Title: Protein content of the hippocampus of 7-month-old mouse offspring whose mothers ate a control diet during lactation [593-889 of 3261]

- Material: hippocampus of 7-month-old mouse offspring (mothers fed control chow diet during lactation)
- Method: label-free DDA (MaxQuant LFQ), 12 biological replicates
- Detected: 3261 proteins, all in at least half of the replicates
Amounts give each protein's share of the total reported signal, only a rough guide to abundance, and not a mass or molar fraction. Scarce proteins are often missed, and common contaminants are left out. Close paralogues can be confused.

593. Lgalsl, Galectin-related protein [Q8VED9]	300 ppm
594. Ddx5, Probable ATP-dependent RNA helicase DDX5 [Q61656]	300 ppm
595. Akr1b1, Aldo-keto reductase family 1 member B1 [P45376]	300 ppm
596. Spr, Sepiapterin reductase [Q64105]	300 ppm
597. Necap1, Adaptin ear-binding coat-associated protein 1 [Q9CR95]	300 ppm
598. Rpl30, Large ribosomal subunit protein eL30 [P62889]	300 ppm
599. Hsph1, Heat shock protein 105 kDa [Q61699]	300 ppm
600. Plpp3, Phospholipid phosphatase 3 [Q99JY8]	300 ppm
601. Wdr7, WD repeat-containing protein 7 [Q920I9]	300 ppm
602. Ddx39b, Spliceosome RNA helicase Ddx39b [Q9Z1N5]	300 ppm
603. Pcsk1n, ProSAAS [Q9QXV0]	300 ppm
604. Wasf1, Actin-binding protein WASF1 [Q8R5H6]	300 ppm
605. Dynlrb1, Dynein light chain roadblock-type 1 [P62627]	300 ppm
606. Pip5k1c, Phosphatidylinositol 4-phosphate 5-kinase type-1 gamma [O70161]	300 ppm
607. Actn4, Actinin alpha 4 [A0A1L1SV25]	300 ppm
608. Sfxn5, Sideroflexin-5 [Q925N0]	300 ppm
609. Acadl, Long-chain specific acyl-CoA dehydrogenase, mitochondrial [P51174]	300 ppm
610. Pabpc1, Polyadenylate-binding protein 1 [P29341]	290 ppm
611. Napa, Alpha-soluble NSF attachment protein [Q9DB05]	290 ppm
612. Hspa12b, Heat shock 70 kDa protein 12B [Q9CZJ2]	290 ppm
613. Pc, Pyruvate carboxylase, mitochondrial [Q05920]	290 ppm
614. Ivd, Isovaleryl-CoA dehydrogenase, mitochondrial [Q9JHI5]	290 ppm
615. Hprt1, Hypoxanthine-guanine phosphoribosyltransferase [P00493]	290 ppm
616. Rpl7a, Large ribosomal subunit protein eL8 [P12970]	290 ppm
617. Ctbp1, C-terminal-binding protein 1 [O88712]	290 ppm
618. Idh2, Isocitrate dehydrogenase [NADP], mitochondrial [P54071]	290 ppm
619. Adh5, Alcohol dehydrogenase class-3 [P28474]	290 ppm
620. Scrn1, Secernin-1 [Q9CZC8]	290 ppm
621. Actr1a, Alpha-centractin [P61164]	290 ppm
622. Apoe, Apolipoprotein E [P08226]	290 ppm
623. Tomm70, Mitochondrial import receptor subunit TOM70 [Q9CZW5]	290 ppm
624. Rpl7, Large ribosomal subunit protein uL30 [P14148]	290 ppm
625. Prps1, Ribose-phosphate pyrophosphokinase 1 [Q9D7G0]	280 ppm
626. Rpl23a, Large ribosomal subunit protein uL23 [P62751]	280 ppm
627. Pip4k2b, Phosphatidylinositol 5-phosphate 4-kinase type-2 beta [Q80XI4]	280 ppm
628. Aldh7a1, Alpha-aminoadipic semialdehyde dehydrogenase [Q9DBF1]	280 ppm
629. Tspan2, Tetraspanin-2 [Q922J6]	280 ppm
630. Auh, Methylglutaconyl-CoA hydratase, mitochondrial [Q9JLZ3]	280 ppm
631. Ak4, Adenylate kinase 4, mitochondrial [Q9WUR9]	280 ppm
632. Dctn2, Dynactin subunit 2 [Q99KJ8]	280 ppm
633. Map4, Microtubule-associated protein 4 [P27546]	280 ppm
634. Acly, ATP-citrate synthase [Q91V92]	280 ppm
635. Psma6, Proteasome subunit alpha type-6 [Q9QUM9]	280 ppm
636. Hspb1, Heat shock protein beta-1 [P14602]	280 ppm
637. Nedd8, Ubiquitin-like protein NEDD8 [P29595]	280 ppm
638. Dmxl2, DmX-like protein 2 [Q8BPN8]	280 ppm
639. Vapa, Vesicle-associated membrane protein-associated protein A [Q9WV55]	280 ppm
640. Mcu, Calcium uniporter protein, mitochondrial [Q3UMR5]	280 ppm
641. Epn1, Epsin-1 [Q80VP1]	280 ppm
642. Ubqln1, Ubiquilin-1 [Q8R317]	280 ppm
643. Rpl3, Large ribosomal subunit protein uL3 [P27659]	280 ppm
644. Rps13, Small ribosomal subunit protein uS15 [P62301]	280 ppm
645. Pdhx, Pyruvate dehydrogenase protein X component, mitochondrial [Q8BKZ9]	280 ppm
646. Pak1, Non-specific serine/threonine protein kinase [G5E884]	280 ppm
647. Ndufab1, Acyl carrier protein, mitochondrial [Q9CR21]	280 ppm
648. Coro2b, Coronin-2B [Q8BH44]	280 ppm
649. Gnl1, Guanine nucleotide-binding protein-like 1 [P36916]	280 ppm
650. Ctnnb1, Catenin beta-1 [Q02248]	280 ppm
651. Tom1l2, TOM1-like protein 2 [Q5SRX1]	280 ppm
652. Dclk1, Serine/threonine-protein kinase DCLK1 [Q9JLM8]	280 ppm
653. Hapln4, Hyaluronan and proteoglycan link protein 4 [Q80WM4]	280 ppm
654. Ndufc2, NADH dehydrogenase [ubiquinone] 1 subunit C2 [Q9CQ54]	280 ppm
655. Gprin1, G protein-regulated inducer of neurite outgrowth 1 [Q3UNH4]	270 ppm
656. Pde2a, cGMP-dependent 3',5'-cyclic phosphodiesterase [Q922S4]	270 ppm
657. Rpl27a, Large ribosomal subunit protein uL15 [P14115]	270 ppm
658. Camk2g, Calcium/calmodulin-dependent protein kinase type II subunit gamma [Q923T9]	270 ppm
659. Kctd12, BTB/POZ domain-containing protein KCTD12 [Q6WVG3]	270 ppm
660. Mgst3, Glutathione S-transferase 3, mitochondrial [Q9CPU4]	270 ppm
661. Etfa, Electron transfer flavoprotein subunit alpha, mitochondrial [Q99LC5]	270 ppm
662. Rps20, Small ribosomal subunit protein uS10 [P60867]	270 ppm
663. Rpl18, Large ribosomal subunit protein eL18 [P35980]	270 ppm
664. Ndufa11, NADH dehydrogenase [ubiquinone] 1 alpha subcomplex subunit 11 [Q9D8B4]	270 ppm
665. Cntnap1, Contactin-associated protein 1 [O54991]	270 ppm
666. Gpd1, Glycerol-3-phosphate dehydrogenase [NAD(+)], cytoplasmic [P13707]	270 ppm
667. Mal2, Protein MAL2 [Q8BI08]	270 ppm
668. Cstb, Cystatin-B [Q62426]	270 ppm
669. Gsta4, Glutathione S-transferase A4 [P24472]	270 ppm
670. Etfb, Electron transfer flavoprotein subunit beta [Q9DCW4]	270 ppm
671. Nars1, Asparagine--tRNA ligase, cytoplasmic [Q8BP47]	270 ppm
672. Hras, GTPase HRas [Q61411]	270 ppm
673. Rps5, Small ribosomal subunit protein uS7 [P97461]	270 ppm
674. Actr3b, Actin-related protein 3B [Q641P0]	270 ppm
675. Anp32a, Acidic leucine-rich nuclear phosphoprotein 32 family member A [O35381]	270 ppm
676. Dpp6, A-type potassium channel modulatory protein DPP6 [Q80VM5]	270 ppm
677. Rpl4, Large ribosomal subunit protein uL4 [Q9D8E6]	260 ppm
678. Pgrmc1, Membrane-associated progesterone receptor component 1 [O55022]	260 ppm
679. Rala, Ras-related protein Ral-A [P63321]	260 ppm
680. Rps9, Small ribosomal subunit protein uS4 [Q6ZWN5]	260 ppm
681. Myo5a, Unconventional myosin-Va [Q99104]	260 ppm
682. Cmpk1, UMP-CMP kinase [Q9DBP5]	260 ppm
683. Anxa6, Annexin A6 [P14824]	260 ppm
684. Arf1, ADP-ribosylation factor 1 [P84078]	260 ppm
685. Phf24, PHD finger protein 24 [Q80TL4]	260 ppm
686. Ube2d2/Ube2d3, Ubiquitin-conjugating enzyme E2 D2 [P62838]	260 ppm
687. Rps16, Small ribosomal subunit protein uS9 [P14131]	260 ppm
688. Ndufb3, NADH dehydrogenase [ubiquinone] 1 beta subcomplex subunit 3 [Q9CQZ6]	260 ppm
689. Omg, Oligodendrocyte-myelin glycoprotein [Q63912]	260 ppm
690. Rpl5, Large ribosomal subunit protein uL18 [P47962]	260 ppm
691. Rbmxl1, RNA binding motif protein, X-linked-like-1 [Q91VM5]	260 ppm
692. Hspa4l, Heat shock 70 kDa protein 4L [P48722]	260 ppm
693. Gm5409, trypsin [Q7M754]	260 ppm
694. Echs1, Enoyl-CoA hydratase, mitochondrial [Q8BH95]	260 ppm
695. Rab1b, Ras-related protein Rab-1B [Q9D1G1]	260 ppm
696. Rps4x, Small ribosomal subunit protein eS4 [P62702]	260 ppm
697. Ranbp1, Ran-specific GTPase-activating protein [P34022]	260 ppm
698. C1qbp, Complement component 1 Q subcomponent-binding protein, mitochondrial [Q8R5L1]	260 ppm
699. Cd9, CD9 antigen [P40240]	260 ppm
700. Anks1b, Ankyrin repeat and sterile alpha motif domain-containing protein 1B [Q8BIZ1]	260 ppm
701. Stx12, Syntaxin-12 [Q9ER00]	260 ppm
702. Rab35, Ras-related protein Rab-35 [Q6PHN9]	260 ppm
703. Rps2, Small ribosomal subunit protein uS5 [P25444]	250 ppm
704. Ptpa, Serine/threonine-protein phosphatase 2A activator [P58389]	250 ppm
705. Timm9, Mitochondrial import inner membrane translocase subunit Tim9 [Q9WV98]	250 ppm
706. Ndufs5, NADH dehydrogenase [ubiquinone] iron-sulfur protein 5 [Q99LY9]	250 ppm
707. Ezr, Ezrin [P26040]	250 ppm
708. Rpl24, Large ribosomal subunit protein eL24 [Q8BP67]	250 ppm
709. Csnk2a1, Casein kinase II subunit alpha [Q60737]	250 ppm
710. Ndufa7, NADH dehydrogenase [ubiquinone] 1 alpha subcomplex subunit 7 [Q9Z1P6]	250 ppm
711. Prkaca, cAMP-dependent protein kinase catalytic subunit alpha [P05132]	250 ppm
712. Prkca, Protein kinase C alpha type [P20444]	250 ppm
713. Ppp2r2a, Serine/threonine-protein phosphatase 2A 55 kDa regulatory subunit B alpha isoform [Q6P1F6]	250 ppm
714. Rpl14, Large ribosomal subunit protein eL14 [Q9CR57]	250 ppm
715. Anxa7, Annexin A7 [Q07076]	250 ppm
716. Cpe, Carboxypeptidase E [Q00493]	250 ppm
717. Ahcy, Adenosylhomocysteinase [P50247]	250 ppm
718. Arl8b, ADP-ribosylation factor-like protein 8B [Q9CQW2]	250 ppm
719. Nherf1, Na(+)/H(+) exchange regulatory cofactor NHE-RF1 [P70441]	250 ppm
720. Itpka, Inositol-trisphosphate 3-kinase A [Q8R071]	250 ppm
721. Skp1, S-phase kinase-associated protein 1 [Q9WTX5]	250 ppm
722. Phyhipl, Phytanoyl-CoA hydroxylase-interacting protein-like [Q8BGT8]	250 ppm
723. Nefh, Neurofilament heavy polypeptide [P19246]	250 ppm
724. Pgm1, Phosphoglucomutase-1 [Q9D0F9]	240 ppm
725. Rad23b, UV excision repair protein RAD23 homolog B [P54728]	240 ppm
726. Bpnt1, 3'(2'),5'-bisphosphate nucleotidase 1 [A0A1B0GRV0]	240 ppm
727. Psma7, Proteasome subunit alpha type-7 [Q9Z2U0]	240 ppm
728. Ehd3, EH domain-containing protein 3 [Q9QXY6]	240 ppm
729. Hsd17b10, 3-hydroxyacyl-CoA dehydrogenase type-2 [O08756]	240 ppm
730. Rpl23, Large ribosomal subunit protein uL14 [P62830]	240 ppm
731. Psat1, Phosphoserine aminotransferase [Q99K85]	240 ppm
732. Ppp1ca, Serine/threonine-protein phosphatase PP1-alpha catalytic subunit [P62137]	240 ppm
733. Rogdi, Protein rogdi homolog [Q3TDK6]	240 ppm
734. Coro1b, Coronin-1B [Q9WUM3]	240 ppm
735. Rpl12, Large ribosomal subunit protein uL11 [P35979]	240 ppm
736. Rps15a, Small ribosomal subunit protein uS8 [P62245]	240 ppm
737. Rps17, Small ribosomal subunit protein eS17 [P63276]	240 ppm
738. Nsfl1c, NSFL1 cofactor p47 [Q9CZ44]	240 ppm
739. Psmb6, Proteasome subunit beta type-6 [Q60692]	240 ppm
740. Homer1, Homer protein homolog 1 [Q9Z2Y3]	240 ppm
741. Srr, Serine racemase [Q9QZX7]	240 ppm
742. Acaa2, 3-ketoacyl-CoA thiolase, mitochondrial [Q8BWT1]	240 ppm
743. Rpl10a, Large ribosomal subunit protein uL1 [P53026]	240 ppm
744. Rhot1, Mitochondrial Rho GTPase 1 [Q8BG51]	240 ppm
745. Rps7, Small ribosomal subunit protein eS7 [P62082]	240 ppm
746. Rpl22, Large ribosomal subunit protein eL22 [P67984]	230 ppm
747. Rplp0, Large ribosomal subunit protein uL10 [P14869]	230 ppm
748. Grb2, Growth factor receptor-bound protein 2 [Q60631]	230 ppm
749. Cdc42, Cell division control protein 42 homolog [P60766]	230 ppm
750. Acat2, Acetyl-CoA acetyltransferase, cytosolic [Q8CAY6]	230 ppm
751. Rpl13, Large ribosomal subunit protein eL13 [P47963]	230 ppm
752. Opa1, Dynamin-like GTPase OPA1, mitochondrial [P58281]	230 ppm
753. Cndp2, Cytosolic non-specific dipeptidase [Q9D1A2]	230 ppm
754. Fasn, Fatty acid synthase [P19096]	230 ppm
755. Bphl, Serine hydrolase BPHL [Q8R164]	230 ppm
756. Cd47, Leukocyte surface antigen CD47 [Q61735]	230 ppm
757. Wipf3, WAS/WASL-interacting protein family member 3 [P0C7L0]	230 ppm
758. Psmb1, Proteasome subunit beta type-1 [O09061]	230 ppm
759. Slc4a10, Sodium-driven chloride bicarbonate exchanger [Q5DTL9]	230 ppm
760. Lancl1, Glutathione S-transferase LANCL1 [O89112]	230 ppm
761. P4hb, Protein disulfide-isomerase [P09103]	230 ppm
762. Sfpq, Splicing factor, proline- and glutamine-rich [Q8VIJ6]	230 ppm
763. Hdhd2, Haloacid dehalogenase-like hydrolase domain-containing protein 2 [Q3UGR5]	230 ppm
764. Cdk5, Cyclin-dependent kinase 5 [P49615]	230 ppm
765. Ctnna2, Catenin alpha-2 [Q61301]	230 ppm
766. Lgals1, Galectin-1 [P16045]	230 ppm
767. Plec, Plectin [Q9QXS1]	230 ppm
768. Cd200, OX-2 membrane glycoprotein [O54901]	230 ppm
769. Fus, RNA-binding protein FUS [P56959]	230 ppm
770. Pa2g4, Proliferation-associated protein 2G4 [P50580]	230 ppm
771. Sfxn1, Sideroflexin-1 [Q99JR1]	230 ppm
772. Samm50, Sorting and assembly machinery component 50 homolog [Q8BGH2]	220 ppm
773. Plpbp, Pyridoxal phosphate homeostasis protein [Q9Z2Y8]	220 ppm
774. Ndufb5, NADH dehydrogenase [ubiquinone] 1 beta subcomplex subunit 5, mitochondrial [Q9CQH3]	220 ppm
775. Rab5c, Ras-related protein Rab-5C [P35278]	220 ppm
776. Anxa5, Annexin A5 [P48036]	220 ppm
777. Rps12, Small ribosomal subunit protein eS12 [P63323]	220 ppm
778. Gsk3b, Glycogen synthase kinase-3 beta [Q9WV60]	220 ppm
779. Gmppa, Mannose-1-phosphate guanylyltransferase regulatory subunit alpha [Q922H4]	220 ppm
780. Hnrnpul2, Heterogeneous nuclear ribonucleoprotein U-like protein 2 [Q00PI9]	220 ppm
781. Ndufs7, NADH dehydrogenase [ubiquinone] iron-sulfur protein 7, mitochondrial [Q9DC70]	220 ppm
782. Fabp3, Fatty acid-binding protein, heart [P11404]	220 ppm
783. Nap1l4, Nucleosome assembly protein 1-like 4 [Q78ZA7]	220 ppm
784. Acp1, Low molecular weight phosphotyrosine protein phosphatase [Q9D358]	220 ppm
785. Lypla2, Acyl-protein thioesterase 2 [Q9WTL7]	220 ppm
786. Htt, Huntingtin [P42859]	220 ppm
787. Ogt, UDP-N-acetylglucosamine--peptide N-acetylglucosaminyltransferase 110 kDa subunit [Q8CGY8]	220 ppm
788. Pin1, Peptidyl-prolyl cis-trans isomerase NIMA-interacting 1 [Q9QUR7]	220 ppm
789. Slc44a1, Choline transporter-like protein 1 [Q6X893]	220 ppm
790. Tst, Thiosulfate sulfurtransferase [P52196]	220 ppm
791. Celf2, CUGBP Elav-like family member 2 [Q9Z0H4]	220 ppm
792. Pcdh1, Protocadherin 1 [F7BJK1]	220 ppm
793. Mtnd1, NADH-ubiquinone oxidoreductase chain 1 [P03888]	220 ppm
794. Cct7, T-complex protein 1 subunit eta [P80313]	220 ppm
795. Ppp1r7, Protein phosphatase 1 regulatory subunit 7 [Q3UM45]	220 ppm
796. Rpl11, Large ribosomal subunit protein uL5 [Q9CXW4]	220 ppm
797. Rpl17, Large ribosomal subunit protein uL22 [Q9CPR4]	220 ppm
798. Rpl21, Large ribosomal subunit protein eL21 [O09167]	220 ppm
799. Srcin1, SRC kinase signaling inhibitor 1 [Q9QWI6]	220 ppm
800. Mtx2, Metaxin-2 [O88441]	220 ppm
801. Pzp, Pregnancy zone protein [Q61838]	220 ppm
802. Vps26b, Vacuolar protein sorting-associated protein 26B [Q8C0E2]	220 ppm
803. Gdap1, Ganglioside-induced differentiation-associated protein 1 [O88741]	220 ppm
804. Glod4, Glyoxalase domain-containing protein 4 [Q9CPV4]	220 ppm
805. Grhpr, Glyoxylate reductase/hydroxypyruvate reductase [Q91Z53]	210 ppm
806. Ppid, Peptidyl-prolyl cis-trans isomerase D [Q9CR16]	210 ppm
807. Mpc2, Mitochondrial pyruvate carrier 2 [Q9D023]	210 ppm
808. Ube2l3, Ubiquitin-conjugating enzyme E2 L3 [P68037]	210 ppm
809. Hadhb, Trifunctional enzyme subunit beta, mitochondrial [Q99JY0]	210 ppm
810. Chchd3, MICOS complex subunit Mic19 [Q9CRB9]	210 ppm
811. Acsl6, Long-chain-fatty-acid--CoA ligase 6 [Q91WC3]	210 ppm
812. Gnb5, Guanine nucleotide-binding protein subunit beta-5 [P62881]	210 ppm
813. Idh1, Isocitrate dehydrogenase [NADP] cytoplasmic [O88844]	210 ppm
814. Erh, Enhancer of rudimentary homolog [P84089]	210 ppm
815. Cacna2d1, Voltage-dependent calcium channel subunit alpha-2/delta-1 [O08532]	210 ppm
816. Prrt1, Proline-rich transmembrane protein 1 [O35449]	210 ppm
817. Cryab, Alpha-crystallin B chain [P23927]	210 ppm
818. Dlg3, Disks large homolog 3 [P70175]	210 ppm
819. Gdap1l1, Ganglioside-induced differentiation-associated protein 1-like 1 [Q8VE33]	210 ppm
820. Cttn, Src substrate cortactin [Q60598]	210 ppm
821. Psmb2, Proteasome subunit beta type-2 [Q9R1P3]	210 ppm
822. Q61649, Alpha-globin mRNA	210 ppm
823. Scn2b, Sodium channel regulatory subunit beta-2 [Q56A07]	210 ppm
824. Gltp, Glycolipid transfer protein [Q9JL62]	210 ppm
825. Lin7c, Protein lin-7 homolog C [O88952]	210 ppm
826. Hacd3, Very-long-chain (3R)-3-hydroxyacyl-CoA dehydratase 3 [Q8K2C9]	210 ppm
827. Agk, Acylglycerol kinase, mitochondrial [Q9ESW4]	210 ppm
828. Kbtbd11, Kelch repeat and BTB domain-containing protein 11 [Q8BNW9]	210 ppm
829. Ubqln2, Ubiquilin-2 [Q9QZM0]	210 ppm
830. Nt5c, 5'(3')-deoxyribonucleotidase, cytosolic type [Q9JM14]	200 ppm
831. Apoa1, Apolipoprotein A-I [Q00623]	200 ppm
832. Mtnd4, NADH-ubiquinone oxidoreductase chain 4 [P03911]	200 ppm
833. Purb, Transcriptional regulator protein Pur-beta [O35295]	200 ppm
834. Rhog, Rho-related GTP-binding protein RhoG [P84096]	200 ppm
835. Ppp1r1a, Protein phosphatase 1 regulatory subunit 1A [Q9ERT9]	200 ppm
836. Psma3, Proteasome subunit alpha type-3 [O70435]	200 ppm
837. Ap3b2, AP-3 complex subunit beta-2 [Q9JME5]	200 ppm
838. Atcay, Caytaxin [Q8BHE3]	200 ppm
839. Dnaja1, DnaJ homolog subfamily A member 1 [P63037]	200 ppm
840. Snap47, Synaptosomal-associated protein 47 [Q8R570]	200 ppm
841. Ap1b1, AP complex subunit beta [Q8CC13]	200 ppm
842. Grin1, Glutamate receptor ionotropic, NMDA 1 [P35438]	200 ppm
843. Gna11, Guanine nucleotide-binding protein subunit alpha-11 [P21278]	200 ppm
844. Eloc, Elongin-C [P83940]	200 ppm
845. Rap2b, Ras-related protein Rap-2b [P61226]	200 ppm
846. Nptx1, Neuronal pentraxin-1 [Q62443]	200 ppm
847. Lancl2, LanC-like protein 2 [Q9JJK2]	200 ppm
848. Csnk2b, Casein kinase II subunit beta [P67871]	200 ppm
849. Rps28, Small ribosomal subunit protein eS28 [P62858]	200 ppm
850. Rps6, Small ribosomal subunit protein eS6 [P62754]	200 ppm
851. Rps19, Small ribosomal subunit protein eS19 [Q9CZX8]	200 ppm
852. Dusp3, Dual specificity protein phosphatase 3 [Q9D7X3]	200 ppm
853. Mtco1, Cytochrome c oxidase subunit 1 [P00397]	200 ppm
854. Prxl2a, Peroxiredoxin-like 2A [Q9CYH2]	200 ppm
855. Gnaz, Guanine nucleotide-binding protein G(z) subunit alpha [O70443]	200 ppm
856. Nutf2, Nuclear transport factor 2 [P61971]	200 ppm
857. Rpl27, Large ribosomal subunit protein eL27 [P61358]	200 ppm
858. Stum, Protein stum homolog [Q0VBF8]	200 ppm
859. Mtnd5, NADH-ubiquinone oxidoreductase chain 5 [P03921]	200 ppm
860. Ckm, Creatine kinase M-type [P07310]	200 ppm
861. Dars1, Aspartate--tRNA ligase, cytoplasmic [Q922B2]	200 ppm
862. Dhx9, ATP-dependent RNA helicase A [O70133]	200 ppm
863. Ndrg4, Protein NDRG4 [Q8BTG7]	200 ppm
864. Lasp1, LIM and SH3 domain protein 1 [Q61792]	200 ppm
865. Rpl10/Rpl10l, Large ribosomal subunit protein uL16 [Q6ZWV3]	200 ppm
866. Psmb3, Proteasome subunit beta type-3 [Q9R1P1]	190 ppm
867. Tppp3, Tubulin polymerization-promoting protein family member 3 [Q9CRB6]	190 ppm
868. Rpl38, Large ribosomal subunit protein eL38 [Q9JJI8]	190 ppm
869. Septin9, Septin-9 [Q80UG5]	190 ppm
870. Aldh1l1, Cytosolic 10-formyltetrahydrofolate dehydrogenase [Q8R0Y6]	190 ppm
871. Nrn1, Neuritin [Q8CFV4]	190 ppm
872. Prkar1a, cAMP-dependent protein kinase type I-alpha regulatory subunit [Q9DBC7]	190 ppm
873. Dnm3, Dynamin-3 [Q8BZ98]	190 ppm
874. Hspa2, Heat shock-related 70 kDa protein 2 [P17156]	190 ppm
875. Rpl36, Large ribosomal subunit protein eL36 [P47964]	190 ppm
876. Ahcyl2, Putative adenosylhomocysteinase 3 [Q68FL4]	190 ppm
877. Dync1li1, Cytoplasmic dynein 1 light intermediate chain 1 [Q8R1Q8]	190 ppm
878. Cyrib, CYFIP-related Rac1 interactor B [Q921M7]	190 ppm
879. Myh9, Myosin-9 [Q8VDD5]	190 ppm
880. Adk, Adenosine kinase [P55264]	190 ppm
881. Rufy3, Protein RUFY3 [Q9D394]	190 ppm
882. Map2k4, Dual specificity mitogen-activated protein kinase kinase 4 [P47809]	190 ppm
883. Tpp1, Tripeptidyl-peptidase 1 [O89023]	190 ppm
884. Psma2, Proteasome subunit alpha type-2 [P49722]	190 ppm
885. Diras2, GTP-binding protein Di-Ras2 [Q5PR73]	190 ppm
886. Psmd1, 26S proteasome non-ATPase regulatory subunit 1 [Q3TXS7]	190 ppm
887. Camk4, Calcium/calmodulin-dependent protein kinase type IV [P08414]	190 ppm
888. Hint2, Adenosine 5'-monophosphoramidase HINT2 [Q9D0S9]	190 ppm
889. Ncl, Nucleolin [P09405]	190 ppm